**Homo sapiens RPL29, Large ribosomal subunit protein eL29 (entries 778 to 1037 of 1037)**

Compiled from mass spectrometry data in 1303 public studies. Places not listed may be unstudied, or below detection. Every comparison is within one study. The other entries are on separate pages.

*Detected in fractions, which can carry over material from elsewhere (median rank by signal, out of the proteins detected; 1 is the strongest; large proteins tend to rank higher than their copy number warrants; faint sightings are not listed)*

A549 cells, early endosomes (Homo sapiens with Influenza A virus) — no. 230 of 7400 (1 study)
U-87 MG cells, histones — no. 49 of 320 (1 study)
SH-SY5Y cells, plasma membrane — no. 190 of 4600 (1 study)
HEK293 cells, polysome fractions 9-10 — no. 160 of 2900 (1 study)
Huh7 cells, cytoplasm — no. 220 of 5700 (1 study)
Expi293F cells, ribosomes — no. 60 of 410 (1 study)
substantia nigra, neuromelanin granules — no. 130 of 1800 (1 study)
glioblastoma cells, mitochondria-associated membranes — no. 260 of 7500 (1 study)
HEK293F cells, cytosol — no. 160 of 2900 (1 study)
K562 cells, mitochondria soluble fraction — no. 150 of 2200 (1 study)
Huh7 cells, nucleus — no. 210 of 4200 (1 study)
SUM159PT cells, lipid droplets — no. 84 of 620 (1 study)
T128 cells, cell surface — no. 180 of 2800 (1 study)
neuroblastoma tumoroids, culture medium — no. 120 of 1200 (1 study)
Jurkat cells, extracellular vesicles — no. 210 of 3600 (1 study)
BLaER1 cells, chromatin — no. 250 of 4800 (1 study)
HEK293 cells, nucleoplasm — no. 210 of 3400 (1 study)
podocytes, integrin adhesion complexes — no. 64 of 280 (1 study)
apoptotic bodies, extracellular vesicles — no. 180 of 2200 (1 study)
K562 cells, mitochondria insoluble fraction — no. 220 of 2700 (1 study)
MDA-MB-231 cells, extracellular vesicles — no. 190 of 1800 (2 studies, 83 to 290)
KU812 cells, RNA-binding proteome — no. 170 of 1400 (1 study)
HEK293F cells, nucleus — no. 330 of 5100 (1 study)
IMR-5 cells, plasma membrane — no. 320 of 4500 (1 study)
HCT116 cells, nucleoli — no. 150 of 970 (1 study)
U937 cells, culture medium — no. 220 of 2100 (1 study)
16HBE14o- cells, microvesicles (Homo sapiens with Mycobacteroides abscessus) — no. 320 of 4500 (1 study)
CD138+ myeloma plasma cells, cell surface — no. 110 of 510 (1 study)
THP-1 macrophages, lipid droplets — no. 200 of 1600 (1 study)
ARPE-19 cells, late endosomes — no. 260 of 2400 (1 study)
engineered vascular tissue, ECM-enriched extract (guanidine) — no. 470 of 7800 (1 study)
liver, microsomes — no. 330 of 3800 (1 study)
J82 cells, extracellular matrix — no. 110 of 430 (1 study)
neuroblastoma xenograft, plasma membrane — no. 370 of 4300 (1 study)
SU-DHL-5 cells, chromatin — no. 330 of 3400 (1 study)
RPE1 cells, DNA-protein cross-links — no. 270 of 2200 (1 study)
fetal cortex cerebroids, cellular CHAPS-soluble fraction — no. 300 of 2700 (1 study)
NCCIT cells, membranes — no. 340 of 3400 (1 study)
16HBE14o- cells, microvesicles — no. 390 of 3800 (1 study)
NCI-H358 tumoroids, extracellular matrix extract — no. 320 of 2500 (1 study)
umbilical vein endothelial cells, mitochondria — no. 350 of 2900 (1 study)
A549 cells, late endosomes (Homo sapiens with Influenza A virus) — no. 560 of 7200 (1 study)
HEK293T cells, microsomes — no. 530 of 6400 (1 study)
U2OS cells, microtubule-enriched residue — no. 360 of 2800 (1 study)
A549 cells, nucleus — no. 260 of 1500 (1 study)
MDA-MB-231 cells, perchloric acid-soluble fraction — no. 160 of 540 (1 study)
iPSC-derived motor neurons, synaptosomes — no. 390 of 3300 (1 study)
HEK293 cells, mitochondria — no. 400 of 3100 (4 studies, 310 to 670)
MIA PaCa-2 cells, cell surface — no. 260 of 1300 (1 study)
RL95-2 cells, extracellular vesicles — no. 280 of 1400 (1 study)
UM-UC-3 cells, extracellular matrix — no. 190 of 650 (1 study)
cingulate gyrus, sarkosyl-insoluble fraction — no. 240 of 1100 (1 study)
KG-1a cells, SMA-resistant membranes — no. 390 of 2700 (1 study)
rhabdomyosarcoma cells, membranes — no. 530 of 4500 (1 study)
RPE-1 cells, cell-derived extracellular matrix — no. 290 of 1200 (1 study)
U2OS cells, chromatin — no. 500 of 3600 (2 studies, 460 to 530)
C91/PL cells, virions (Homo sapiens with Human T-lymphotropic virus 1) — no. 390 of 2100 (1 study)
lung, insoluble fraction — no. 330 of 1400 (1 study)
PLB-985 cells, extracellular vesicles (Homo sapiens with Aspergillus fumigatus) — no. 340 of 1500 (1 study)
OMM2.5 cells, extracellular vesicles — no. 360 of 1600 (1 study)
OE21 cells, culture medium — no. 310 of 1200 (1 study)
HEK293T cells, mitochondria — no. 470 of 2800 (1 study)
HCT116 cells, cytoplasm — no. 510 of 3200 (1 study)
fibroblasts, organelles — no. 770 of 6700 (1 study)
breast fibroblasts, extracellular vesicles — no. 410 of 1900 (1 study)
liver, low-speed pellet — no. 570 of 3600 (1 study)
K562 cells, extracellular vesicles — no. 400 of 1700 (2 studies, 190 to 600)
PLB-985 cells, extracellular vesicles — no. 360 of 1400 (1 study)
HCT116 cells, membranes — no. 540 of 3100 (2 studies, 500 to 580)
U2OS cells, nucleus — no. 390 of 1600 (1 study)
MIA PaCa-2 cells, membranes — no. 470 of 2300 (1 study)
brain microvascular endothelial cells, extracellular vesicles — no. 390 of 1500 (1 study)
AGS cells, extracellular vesicles — no. 380 of 1400 (1 study)
engineered vascular tissue, soluble extract — no. 910 of 8100 (1 study)
fibroblasts, organelles (Homo sapiens with Murine respirovirus) — no. 860 of 6700 (1 study)
HL-60 cells, SMA-resistant membranes — no. 400 of 1400 (1 study)
BJ fibroblasts, protein aggregates — no. 430 of 1500 (1 study)
KE-37 cells, centrosomes — no. 620 of 3000 (1 study)
Jurkat cells, SMA-resistant membranes — no. 440 of 1500 (1 study)
PNT2 cells, membranes — no. 630 of 3000 (1 study)
HCT116 cells, nucleus — no. 690 of 3500 (1 study)
HEK293 cells, soluble fraction — no. 780 of 4200 (1 study)
fibroblasts, mitochondria — no. 680 of 2300 (1 study)
HEK293 cells, cytosol — no. 870 of 3500 (1 study)
SK-N-AS cells, plasma membrane — no. 990 of 4400 (1 study)
HEK293 cells, culture medium — no. 750 of 2500 (1 study)
KBM-7 cells, chromatin — no. 900 of 3200 (1 study)
SK-N-BE(2)-C cells, plasma membrane — no. 1100 of 4900 (1 study)
angular gyrus, sarkosyl-insoluble fraction — no. 1000 of 4000 (1 study)
iPSC-derived astrocytes, extracellular vesicles (Homo sapiens with JC polyomavirus) — no. 1100 of 3600 (1 study)
SW480 cells, culture medium — no. 1300 of 5100 (1 study)
LAPC-4 cells, extracellular vesicles — no. 1400 of 5600 (1 study)
cerebral cortex, microvessels — no. 1600 of 6100 (1 study)
fibroblasts, nucleus (Homo sapiens with Murine respirovirus) — no. 1900 of 6600 (1 study)
fibroblasts, nucleus — no. 1900 of 6600 (1 study)
IMR-90 cells, soluble fraction — no. 2100 of 7100 (1 study)

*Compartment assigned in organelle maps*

ribosome — Flp-In 293 cells, U2OS cells, SGBS adipocytes, THP-1 cells, CFBE41o- cells

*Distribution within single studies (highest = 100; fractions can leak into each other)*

hepatocytes 100, liver sinusoidal endothelial cells 72, hepatic stellate cells 58, Kupffer cells 28
HT-29 cells 100, induced pluripotent stem cells 70, RKO cells 57
SD-1 cells 100, PLB-985 cells 85, MV4-11 cells 81, UT-7 cells 80, down to ML-2 cells 27
SU.86.86 cells 100, TT cells 78, COR-L24 cells 61, KYSE-270 cells 47
PNT2 cells membranes 100, SK-BR-3 cells membranes 70, Caco-2 cells membranes 25
HPAC cells 100, Panc 10.05 cells 96, MIA PaCa-2 cells 84, SW1990 cells 44, down to AsPC-1 cells 23
PH5CH-LTm cells 100, PH5CM-LTb1 cells 85, HLE cells 57, PLC/PRF/5 cells 56, down to Hep3B cells 46
pancreatic stellate cells 100, PANC-1 and stellate cell co-culture 11, PANC-1 cells 10
pancreatic stellate cells 100, PANC-1 cells 20, PANC-1 and stellate cell co-culture 18
fractions of neural stem cells: cytosol 100, whole 88, nucleus 41
fractions of HEK293T cells: microsomes 100, REEP5-positive ER membrane vesicles 21, whole 11
fractions of HEK293T cells: microsomes 100, SEC61b-positive ER membrane vesicles 24, whole 9
fractions of MDA-MB-231 cells: small extracellular vesicles 100, blebbisomes 80, motile vesicles 53, large extracellular vesicles 14

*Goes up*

gemcitabine (20 nM, 24 h) vs untreated — human A375 melanoma cells — 1.9x (n=3)
vemurafenib (24 h) vs untreated — human A375 melanoma cells — 2.2x (n=3)
EBV infection (4 days) vs uninfected — primary B cells isolated from human peripheral blood and cultured — 1.5x (n=3)
EBV infection (7 days) vs uninfected — primary B cells isolated from human peripheral blood and cultured — 1.4x (n=3)
EBV infection (28 days) vs uninfected — primary B cells isolated from human peripheral blood and cultured — 1.3x (n=3)
triple-negative breast tumor vs matched adjacent non-tumor tissue — surgically resected breast tissue from patients with triple-negative breast cancer — 2.5x (n=9)
colorectal cancer tumor vs adjacent normal tissue — colon tissue from colorectal cancer patients — 2x (n=45)
UVA irradiation (7 days) vs unirradiated — primary normal human epidermal keratinocytes (NHEK) expanded in culture — 1.7x (n=3)
IFNγ vs untreated, in TAP2 knockout cells — human HAP1 TAP2 knockout cells — 1.8x (n=3)
ATP5MG-tFT vs ILE-Deg-tFT expression — human HEK293 Flp-In T-REx cells — 1.6x (n=4)
POMGNT1 knockout vs wild type — human HEK293T cells — quantified only in POMGNT1 knockout (n=5)
TSPAN3 overexpression vs CD63 overexpression — extracellular vesicles from human HEK-293T cells — 1.7x (n=3)
AIFM1 knockout vs wild type — AIFM1 complex size-exclusion fractions (100-200 kDa) of lysates from human HEK293T cells — quantified only in AIFM1 KO (n=4)
50 µM mitragynine (24 h) vs DMSO vehicle — human HT-29 colorectal adenocarcinoma cells — 2.6x (n=5)
1000 nM PTN vs untreated — human iPSC-derived microglia-like cells — 1.8x (n=4)
heat shock (2 h recovery) vs mock shock — NP-40-soluble proteins of human K562 cells — 1.4x (n=3)
hepatocellular carcinoma tumor vs matched adjacent non-tumor tissue — liver tissue of hepatocellular carcinoma patients — 2.1x (n=8)
lung adenocarcinoma vs matched adjacent normal lung — surgically resected lung tissue from lung adenocarcinoma patients — 1.9x (n=22)
CL1-5 cell line vs CL1-0 cell line — membrane proteins from human lung adenocarcinoma cell lines — 1.6x (n=3)
stimulation (anti-CD3/CD28, IL-12, IL-18, 18 h) vs IL-2 only — IL-2 expanded human MAIT cells isolated from blood and cultured — 1.6x (n=4)
CAF-induced MDSC vs immature dendritic cells — monocyte-derived myeloid cells from healthy human blood donors — 1.9x (n=3)
IGF1 supplementation vs none, day 3 of differentiation — primary human myotubes differentiated in culture from skeletal muscle myoblasts in serum-free medium — 1.7x (n=4)
IGF1 supplementation vs none, day 5 of differentiation — primary human myotubes differentiated in culture from skeletal muscle myoblasts in serum-free medium — 1.8x (n=4)
IGF1 supplementation vs none, day 7 of differentiation — primary human myotubes differentiated in culture from skeletal muscle myoblasts in serum-free medium — 1.7x (n=4)
IGF1 supplementation vs none, day 8 of differentiation — primary human myotubes differentiated in culture from skeletal muscle myoblasts in serum-free medium — 1.6x (n=4); this study has 2 more such comparisons
SHP099 vs DMSO — conditioned medium of human pancreatic stellate cells — 2.3x (n=3)
H2O2 (60 min) vs untreated — chromatin fraction of human U2OS cells — 1.6x (n=4)

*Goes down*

actinomycin D + nutlin-3a vs untreated — human A549 lung carcinoma cells (lysate) — 3.3x (n=3)
DZNep vs vehicle, mock-infected — human A549-ACE2 cells — 1.6x (n=4)
osteogenic induction for 14 days vs growth medium (day 0), control shRNA cells — human ASC/TERT1 adipose-derived mesenchymal stem cells carrying a control shRNA vector — 1.6x (n=3)
prototypic OROV BeAn infection vs mock — brain organoids derived from human induced pluripotent stem cells — 2.7x (n=3)
novel reassortant OROV infection vs mock — brain organoids derived from human induced pluripotent stem cells — 2.4x (n=3)
TWS119 (7 µmol/L) vs DMSO — chronically stimulated human primary CD8+ T cells expanded in culture — 4.1x (n=3)
day 43 vs day 0 of differentiation — human cerebral organoids derived from stem cells — 1.7x (n=4)
day 70 vs day 0 of differentiation — human cerebral organoids derived from stem cells — 2.4x (n=4)
day 120 vs day 0 of differentiation — human cerebral organoids derived from stem cells — 2.8x (n=4)
colorectal adenocarcinoma vs matched benign colonic mucosa — colorectal adenocarcinoma tissue of colorectal cancer patients vs colonic mucosa of colorectal cancer patients — 1.7x (n=15)
cortical organoids (IDMA medium) vs undifferentiated iPSCs — 10-week cortical organoids differentiated from human induced pluripotent stem cells vs human induced pluripotent stem cells (UCLiOO017-A-1 line) — 5x (n=3)
cortical organoids (BrainPhys medium) vs undifferentiated iPSCs — 10-week cortical organoids differentiated from human induced pluripotent stem cells vs human induced pluripotent stem cells (UCLiOO017-A-1 line) — 15x (n=3)
FBL knockdown vs scrambled control, 96 h — cultured human cells — 1.8x (n=3)
14 days of differentiation (PBS) vs undifferentiated — human neural stem cells differentiated in culture for 14 days vs human neural stem cells in culture — 1.7x (n=3)
embryoid body differentiation vs undifferentiated stem cells — embryoid bodies differentiated from human HS980 embryonic stem cells vs human HS980 embryonic stem cells — 1.4x (n=3)
Barrett's esophagus vs normal esophagus — esophageal biopsies from humans — 1.5x (n=5)
TGFB1 (10 ng/mL, 48 h) vs untreated — human HCCLM3 hepatocellular carcinoma cells — 1.5x (n=3)
heat shock vs control — crude chromatin fraction of human HEK293 cells — 2.2x (n=3)
chronic heat stress 39 °C for 4 days vs 37 °C, Hsp90α knockout — human HEK293T cells — 1.6x (n=3)
day 12 of hepatogenic differentiation vs day 0 undifferentiated — human induced pluripotent stem cells undergoing hepatogenic differentiation — 2x (n=4)
day 12 of HC3X differentiation vs day 0 undifferentiated — human induced pluripotent stem cells undergoing hepatogenic differentiation — 1.9x (n=4)
day 20 of HC3X differentiation vs day 0 undifferentiated — human induced pluripotent stem cells undergoing hepatogenic differentiation — 2.1x (n=4)
HNF4A DNA-binding domain deletion vs wild type, at day 16 — immature hepatocytes (day 16 of differentiation) derived from human embryonic stem cells — 1.7x (n=4)
serum-free substitute vs fetal bovine serum at seeding, 3 weeks culture — 3D spheroids of primary human hepatocytes — 1.5x (n=4)
Torin2 (24 h) vs DMSO — human HMC3 microglial cells — 1.7x (n=3)
SARS-CoV infection (24 h) vs mock — human Huh7 hepatoma cells — 2.5x (n=3)
SARS-CoV infection (48 h) vs mock — human Huh7 hepatoma cells — 2.6x (n=3)
poliovirus (3 h) vs mock — polysomes isolated from human Huh7 cells — 22x (n=3)
poliovirus (4 h) vs mock — polysomes isolated from human Huh7 cells — 56x (n=3)
day 7 vs day 0 of differentiation — human imBMEP-A immortalized bone marrow erythroid progenitor cells — 1.6x (n=8)
induced hepatocytes vs iPSCs, both control — induced hepatocytes differentiated from human iPSCs in culture vs human induced pluripotent stem cells — 1.7x (n=5)
differentiation time point 10 vs time point 1 — human iPSC-derived NGN2-induced glutamatergic neurons — 2.1x (n=2)
Torin vs untreated, in quintuple ER-phagy receptor knockout — day-12 induced neurons derived from human H9 embryonic stem cells — 1.3x (n=3)
9 days of differentiation vs undifferentiated iPSCs — human iPSC-derived NGN2-induced glial-free excitatory neurons (igNeurons) differentiated from iPSCs — 2.4x (n=3)
day 40 neurons vs undifferentiated iPSCs — human iPSC-derived NGN2-induced glial-free excitatory neurons (igNeurons) differentiated from iPSCs — 6.6x (n=3)
day 17 of differentiation vs day 0 — human induced pluripotent stem cells differentiated into keratinocytes in culture — 1.7x (n=5)
day 3 of neuronal differentiation vs undifferentiated iPSCs — human KOLF2.1J iPSCs differentiated into neurons in culture — 1.6x (n=5)
day 7 of neuronal differentiation vs undifferentiated iPSCs — human KOLF2.1J iPSCs differentiated into neurons in culture — 2.1x (n=5)
day 10 of neuronal differentiation vs undifferentiated iPSCs — human KOLF2.1J iPSCs differentiated into neurons in culture — 2.1x (n=5)
day 28 of neuronal differentiation vs undifferentiated iPSCs — human KOLF2.1J iPSCs differentiated into neurons in culture — 1.6x (n=5)
H1N1 (MOI 5, 48 h) vs mock infection — human iPSC-derived (KOLF2.1J) neurons differentiated for 21 days — 1.6x (n=3)
HSV-1 (MOI 1, 5 days) vs mock infection — human iPSC-derived (KOLF2.1J) neurons differentiated for 21 days — 2.3x (n=3)
100 nM CG-428 (2 h) vs DMSO — human KM-12 colorectal cancer cells — 1.7x (n=3)
differentiation day 3 (72 h) vs proliferating myoblasts (day -1) — immortalized human KM155C25 skeletal muscle satellite cells — 1.8x (n=3)
differentiation day 4 (96 h) vs proliferating myoblasts (day -1) — immortalized human KM155C25 skeletal muscle satellite cells — 1.8x (n=3)
day 15 of differentiation vs day 0, wild type — human LUHMES cells differentiated towards neurons in culture — 2.3x (n=3)
co-culture with neural progenitor cells vs spheroids alone — human MCF-7 breast cancer cells FACS-sorted from 3D spheroids — 1.6x (n=4)
palbociclib (7 days) vs DMSO, in serum-containing medium — human MDA-MB-231 breast cancer cells — 1.5x (n=2)
palbociclib (7 days) vs DMSO, serum-free medium for the last 24 h — human MDA-MB-231 breast cancer cells — 1.4x (n=3)
palbociclib (7 days) vs DMSO — serum-free culture medium of human MDA-MB-231 breast cancer cells — 1.5x (n=3)
TR-57 (150 nM, 48 h) vs DMSO vehicle — human MDA-MB-231 triple-negative breast cancer cells — 1.7x (n=11)
KANSL2 overexpression vs empty-vector control — human NCI-H929 multiple myeloma cells — 1.4x (n=4)
day 21 neural stem cells vs day 0 iPSCs — 3D neural stem cell spheroids derived from human SBAD2 iPSCs by neural induction vs human SBAD2 induced pluripotent stem cells — 2.8x (n=5)
day 120 vs day 40 in hSYN1::dTomato+ neurons — hSYN1::dTomato-positive cells FACS-sorted from telencephalic organoids grown from human H9 dual reporter stem cells — 1.4x (n=3)
acinar cell carcinoma vs normal — formalin-fixed paraffin-embedded pancreas tissue from people — 1.8x (n=9)
pancreatic ductal adenocarcinoma vs normal — formalin-fixed paraffin-embedded pancreas tissue from people — 2.6x (n=9)
500 nM brequinar (7 days) vs DMSO — human PaTu-8902 pancreatic cancer cells — 1.3x (n=3)
5 uM brequinar (7 days) vs DMSO — human PaTu-8902 pancreatic cancer cells — 1.7x (n=3)
500 nM brequinar (24 h) vs DMSO — human PaTu-8988T pancreatic cancer cells — 1.3x (n=3)
5 uM brequinar (24 h) vs DMSO — human PaTu-8988T pancreatic cancer cells — 1.5x (n=3)
PC3 prostate cancer cells vs benign RWPE-1 cells, both in MEM — human PC3 prostate cancer cells vs human RWPE-1 benign prostate epithelial cells — 1.6x (n=3)
day 18 vs day 0 of neuronal induction, 3D culture — human ReNcell neural stem cells differentiated into neurons — 2.5x (n=2)
ST8Sia2 siRNA silencing vs transfection reagent alone, both infected with T. cruzi — human SH-SY5Y neuroblastoma cells infected with Trypanosoma cruzi — 1.5x (n=3)
retinoic acid in 10% FBS for 6 days vs undifferentiated — human SH-SY5Y neuroblastoma cells — 1.9x (n=3)
retinoic acid then retinoic acid plus TPA in 10% FBS for 6 days vs undifferentiated — human SH-SY5Y neuroblastoma cells — 1.9x (n=3)
retinoic acid in 3% FBS for 6 days vs undifferentiated — human SH-SY5Y neuroblastoma cells — 1.6x (n=3)
retinoic acid then retinoic acid plus TPA in 3% FBS for 6 days vs undifferentiated — human SH-SY5Y neuroblastoma cells — 1.7x (n=3)
differentiation for 10 days vs undifferentiated, wild type — human SH-SY5Y neuroblastoma cells — 1.6x (n=3)
2 days after wounding vs 1 day after wounding — full-thickness skin biopsies from leg wounds of healthy older adults — 1.7x (n=14)
abrocitinib 4 weeks vs before treatment, lesional skin — skin tape strips from adults with moderate-to-severe atopic dermatitis, abrocitinib arm — 1.9x (n=11)
EPEC-1 TirAA infection (2 h) vs uninfected — human SNU-C5 colorectal cancer cells — 1.4x (n=2)
periprosthetic joint infection vs non-infectious arthroplasty failure — sonicate fluid from arthroplasty components removed at revision surgery from people — 2x (n=24)
FB23-2 (8 µM, 24 h) vs DMSO — patient-derived SU-DIPGXIII diffuse midline glioma cells — 1.6x (n=3)
postoperative leakage vs no leakage, day 3 after surgery — postoperative abdominal drain fluid from patients after pancreatic surgery — 1.8x (n=14)
oxaliplatin vs untreated, both with scramble siRNA — human SW620 colorectal cancer cells — quantified only in siScramble (n=3)
oxaliplatin vs untreated, both with OGT knockdown — human SW620 colorectal cancer cells — quantified only in siOGT (n=3)
day 60 vs day 40 — intact dorsal forebrain-enriched telencephalic organoids grown from human H9 embryonic stem cells — 1.3x (n=3)
TNF plus Smac mimetic plus IDN-6556 (3 h) vs untreated — culture supernatant of human U937 cells — 2.9x (n=4)
IDN-6556 added to TNF plus Smac mimetic (3 h) — culture supernatant of human U937 cells — 2.9x (n=4)
TNF plus Smac mimetic plus IDN-6556 (7 h) vs untreated — culture supernatant of human U937 cells — 5.2x (n=4)
IDN-6556 added to TNF plus Smac mimetic (7 h) — culture supernatant of human U937 cells — 3.3x (n=4)
DON vs untreated — human U937 promonocytic cells — 1.4x (n=3)
DON plus prostratin vs untreated — human U937 promonocytic cells — 1.5x (n=3)
reconditioning with whole blood vs decellularized — tissue-engineered human veins — 1.4x (n=15)

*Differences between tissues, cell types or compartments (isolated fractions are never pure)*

late vs early endosomes, infected without amphotericin B — Homo sapiens A549 cells — 2.3x lower (n=3)
nucleus vs cytosol, resting cells — Homo sapiens CD4+ T cells — 1.9x lower (n=3)
membrane/organelle fraction vs cytosol, resting cells — Homo sapiens CD4+ T cells — 1.6x lower (n=3)
supermeres vs extracellular vesicle pellet, 3D culture — conditioned medium of human DiFi colorectal cancer cells — quantified only in EV pellet 3D (n=3)
fibroblasts vs iPSCs — Homo sapiens — 1.4x lower (n=3)
foreskin fibroblasts vs HS980 embryonic stem cells — Homo sapiens — 1.3x lower (n=3)
nuclear vs cytoplasmic fraction, mock-infected — Homo sapiens foreskin fibroblasts — 1.6x lower (n=3)
microsomes vs cell lysate — human HEK293T cells expressing cleavable epitope-tagged REEP5 — 7.2x higher (n=3)
microsomes vs cell lysate — human HEK293T cells expressing cleavable epitope-tagged SEC61b — 11x higher (n=3)
HT-29 cells vs iPSCs — Homo sapiens — 1.3x higher (n=3)
MoVes vs small EVs — extracellular vesicles from human MDA-MB-231 breast cancer cells — 1.8x lower (n=3)
nucleus vs whole cell input — human neural stem cells — 2.1x lower (n=4)
nucleus vs cytosol — human neural stem cells — 2.5x lower (n=4)
hSYN1::dTomato+ neurons vs SOX2::EGFP+ progenitors at day 40 — Homo sapiens — 1.6x higher (n=3)
ductal organoids vs exocrine tissue — Homo sapiens — 24x higher (n=2)
islets vs exocrine tissue, non-pregnant — Homo sapiens — 1.7x lower (n=6)
small extracellular vesicles vs cell lysate — human SW480 colorectal cancer cells — 11x lower (n=3)
large extracellular vesicles vs cell lysate — human SW620 colorectal cancer cells — 20x lower (n=3)

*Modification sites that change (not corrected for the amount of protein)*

K103 ubiquitylation (GlyGly on lysine) (P47914): atrial fibrillation vs sinus rhythm — left atrial appendage tissue of patients undergoing cardiac valve surgery — 1.9x lower (n=3)
K33 ubiquitination (GlyGly-Lys) (P47914): SARS-CoV-2 infection (24 h) vs mock — human A549-ACE2 cells — 1.9x lower (n=4)
K56 acetylation (P47914): HDAC3 knockout with catalytically inactive HDAC3 vs wild type — human HAP1 cells — 1.4x lower (n=3)
K73 ubiquitination (GlyGly-Lys) (P47914): SARS-CoV-2 infection (24 h) vs mock — human A549-ACE2 cells — 1.6x lower (n=4)
S142 phosphorylation (P47914): 10% serum (10 min) vs untreated — human cardiac myocytes (HCM) in culture — 2.5x higher (n=4)
S142 phosphorylation (P47914): 10% serum (10 min) vs untreated — human ML-1 cells — 1.6x higher (n=4)
S142 phosphorylation (P47914): cisplatin for 24 h vs untreated, V5-CT45 cells — human OVCAR5 ovarian cancer cells — quantified only in CT45 cisplatin 24h (n=4)
S158 phosphorylation (P47914): rapamycin vs DMSO, both with anti-IgM — human BL-2 Burkitt lymphoma cells — 1.9x lower (n=2)
S158 phosphorylation (P47914): activation for 6 h vs unstimulated — human Jurkat T cells — 5.5x higher (n=3)
S158 phosphorylation (P47914): activation for 18 h vs unstimulated — human Jurkat T cells — 3.2x higher (n=3)
S158 phosphorylation (P47914): MRTX1257 (24 h) vs DMSO — human MIA PaCa-2 pancreatic cancer cells — 1.8x higher (n=4)
S158 phosphorylation (P47914): cisplatin for 24 h vs untreated, V5 control cells — human OVCAR5 ovarian cancer cells — 7.4x lower (n=4)
S158 phosphorylation (P47914): cisplatin for 24 h vs untreated, V5-CT45 cells — human OVCAR5 ovarian cancer cells — quantified only in CT45 untreated (n=4)
S158 phosphorylation (P47914): brigatinib (2.5 µM, 24 h) vs untreated — human OVCAR-8 ovarian cancer cells — 1.9x lower (n=3)
S158 phosphorylation (P47914): vvDD-IL2 vaccinia virus infection vs mock — human PANC-1 pancreatic carcinoma cells — 3.9x higher (n=4)
S158 phosphorylation (P47914): 8 days vs 0 min of differentiation — human pluripotent stem cells differentiating into cerebral organoids — 1.6x lower (n=4)
S158 phosphorylation (P47914): LB-100 (4 µM, 12 h) vs untreated — human SW-480 colorectal adenocarcinoma cells — 3.9x higher (n=4)
S158 phosphorylation (P47914): MRTX1257 (24 h) vs DMSO — human SW837 colorectal cancer cells — 2.1x lower (n=4)
S31 phosphorylation (P47914): USP7 inhibitor (2 h) vs untreated — human retinal pigment epithelial cells — 2.2x higher (n=3)
S31 phosphorylation (P47914): USP7 inhibitor (4 h) vs untreated — human retinal pigment epithelial cells — 2.4x higher (n=2)
Y98 phosphorylation (P47914): 30 min anti-IgM stimulation vs unstimulated, both with DMSO solvent — human BL-2 Burkitt lymphoma cells — 3.6x higher (n=2)